# Mus musculus Hsd17b14 (L-fucose dehydrogenase) [E9Q3D4]

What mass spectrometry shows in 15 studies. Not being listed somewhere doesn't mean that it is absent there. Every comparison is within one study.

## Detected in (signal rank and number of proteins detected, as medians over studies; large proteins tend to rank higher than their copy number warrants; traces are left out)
- morula  rank 1600 of 3300 (1 study)
- embryonic stem cells  rank 2200 of 4800 (9 studies, middle half 1800 to 2400)
- pluripotent stem cells  rank 2900 of 7000 (1 study)

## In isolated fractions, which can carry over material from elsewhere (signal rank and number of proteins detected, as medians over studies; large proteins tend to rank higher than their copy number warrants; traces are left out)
- embryonic stem cells, nucleus  rank 840 of 4200 (1 study)
- stem cells, chromatin  rank 1300 of 4300 (1 study)

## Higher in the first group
- Klhl13 and Dusp9 heterozygous deletion vs XX wild type [female 1.8 XX mouse embryonic stem cells]: 2.5-fold (n=6)

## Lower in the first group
- 24 h of epiblast-like cell induction vs untreated [mouse embryonic stem cells (E14TG2a) differentiated towards epiblast-like cells]: 2.6-fold (n=4)
- 48 h of epiblast-like cell induction vs untreated [mouse embryonic stem cells (E14TG2a) differentiated towards epiblast-like cells]: 5.8-fold (n=4)
- 72 h of epiblast-like cell induction vs untreated [mouse embryonic stem cells (E14TG2a) differentiated towards epiblast-like cells]: quantified only in 0 min (n=4)
- serum/LIF steady state vs 2iL ground state [mouse E14Tg2a embryonic stem cells]: 1.8-fold (n=3)
- epiblast-like stem cells (72 h) vs 2iL ground state [mouse E14Tg2a embryonic stem cells]: 3.6-fold (n=3)
- 2iL to serum/LIF for 3 days vs 2iL [mouse E14Tg2a embryonic stem cells]: 2.1-fold (n=3)
- CHIR99021 only (PD0325901 withdrawn) for 1 day vs 2iL [mouse E14Tg2a embryonic stem cells]: 1.8-fold (n=3)
- CHIR99021 only (PD0325901 withdrawn) for 3 days vs 2iL [mouse E14Tg2a embryonic stem cells]: 1.7-fold (n=3)
- epiblast-like cells (48 h differentiation) vs naive embryonic stem cells, both wild type [epiblast-like cells differentiated for 48 h from mouse J1 embryonic stem cells vs naive mouse J1 embryonic stem cells cultured in 2i/LIF]: 2.9-fold (n=3)
- 48 h vs 0 h [mouse embryonic stem cell-derived gastruloids]: 1.9-fold (n=3)
- 72 h vs 0 h [mouse embryonic stem cell-derived gastruloids]: quantified only in 0 h (n=3)
- 96 h vs 0 h [mouse embryonic stem cell-derived gastruloids]: quantified only in 0 h (n=3)
- 120 h vs 0 h [mouse embryonic stem cell-derived gastruloids]: quantified only in 0 h (n=3)

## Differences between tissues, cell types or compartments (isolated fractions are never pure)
- BFP-positive vs reporter-negative cells [FACS-sorted cells from mouse embryonic stem cell-derived gastruloids]: quantified only in BFP-positive (n=3)